## Mus musculus Iqcj-Schip1 (IQCJ-SCHIP1 readthrough transcript protein) [A0A088MLT8]

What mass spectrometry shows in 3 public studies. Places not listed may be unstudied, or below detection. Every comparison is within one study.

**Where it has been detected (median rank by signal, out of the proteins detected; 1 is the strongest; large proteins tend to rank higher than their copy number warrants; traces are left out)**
* podocytes | rank 5000 of 7400 (1 study)
* brain | rank 6800 of 9900 (1 study)

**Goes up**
* Lsd1 knockout vs wild type, in mouse CCE embryonic stem cells: 1.4-fold (n=4)

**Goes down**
* wild-type LSD1 rescue vs Lsd1 knockout, in mouse CCE embryonic stem cells: 1.3-fold (n=4)